# Canis lupus Growth hormone inducible transmembrane protein (GHITM) [E2QUJ8]

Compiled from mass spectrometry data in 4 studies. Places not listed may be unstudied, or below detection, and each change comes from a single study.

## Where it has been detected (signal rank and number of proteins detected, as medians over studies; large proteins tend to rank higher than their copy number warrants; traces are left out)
endothelial colony-forming cells | #1900 of 7200 (1 study)
mammary tumor | #1300 of 2000 (1 study)

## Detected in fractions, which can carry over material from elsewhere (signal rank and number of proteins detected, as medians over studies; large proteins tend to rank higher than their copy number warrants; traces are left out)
proximal colon, mucus | #790 of 3200 (1 study)
distal colon, mucus | #850 of 3600 (1 study)

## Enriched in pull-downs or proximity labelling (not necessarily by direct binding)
claudin 15 pull-down vs GFP alone — anti-GFP pull-downs from MDCK-C7 cells expressing tagged human claudins or GFP — quantified only in Claudin 15 (n=4)